**Sema4g Semaphorin-4G, Rattus norvegicus [D4A6G2]**

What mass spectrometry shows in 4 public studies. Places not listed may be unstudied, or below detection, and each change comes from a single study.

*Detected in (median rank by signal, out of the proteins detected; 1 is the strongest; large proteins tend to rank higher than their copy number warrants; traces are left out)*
liver: rank 2000 of 5900 (2 studies, 1100 to 2900)
spinal cord: rank 4400 of 7100 (1 study)

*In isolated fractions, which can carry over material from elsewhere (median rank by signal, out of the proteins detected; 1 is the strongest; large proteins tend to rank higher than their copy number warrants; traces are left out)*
cultured neuronal cells, culture medium: rank 66 of 2900 (1 study)